**Rattus norvegicus Katnal1, Katanin p60 ATPase-containing subunit A-like 1**

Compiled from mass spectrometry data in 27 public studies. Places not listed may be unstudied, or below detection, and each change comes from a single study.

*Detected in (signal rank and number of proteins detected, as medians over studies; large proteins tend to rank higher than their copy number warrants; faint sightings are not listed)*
- spermatids — #930 of 4200 (1 study)
- spermatocytes — #1000 of 4300 (1 study)
- lateral septum — #1300 of 3800 (1 study)
- spinal cord — #1600 of 5500 (4 studies, 450 to 2100)
- medial prefrontal cortex — #2000 of 4500 (1 study)
- testis — #1600 of 2900 (3 studies, 1300 to 2800)
- medial amygdala — #2100 of 4500 (1 study)
- cerebellar white matter — #2400 of 4900 (1 study)
- hippocampus — #2600 of 5600 (5 studies, 1900 to 3300)
- neurointermediate lobe of pituitary — #3000 of 7400 (2 studies, 2000 to 4000)
- cerebellum molecular layer — #2700 of 5100 (1 study)
- frontal cortex — #2900 of 5800 (2 studies, 2700 to 3100)
- brain — #2400 of 3900 (3 studies, 1900 to 3600)
- trigeminal ganglion — #2700 of 4800 (1 study)
- cortical neurons — #2800 of 4700 (1 study)
- INS-1E cells — #5200 of 10000 (1 study)
- primitive heart tube — #4800 of 7100 (1 study)

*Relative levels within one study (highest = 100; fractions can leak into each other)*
- fractions of INS-1E cells: cytoplasm 100, whole 29, nucleus 6, membranes 5

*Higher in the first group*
- ATG5 knockout vs wild type, in rat PC12 cells (total cell lysate): 1.9-fold (n=3)

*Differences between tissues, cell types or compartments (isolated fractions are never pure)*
- cytoplasm vs total lysate, in Rattus norvegicus INS-1E cells: 2.6-fold higher (n=3)
- membrane fraction vs total lysate, in Rattus norvegicus INS-1E cells: 6.6-fold lower (n=3)
- nucleus vs total lysate, in Rattus norvegicus INS-1E cells: 5.3-fold lower (n=3)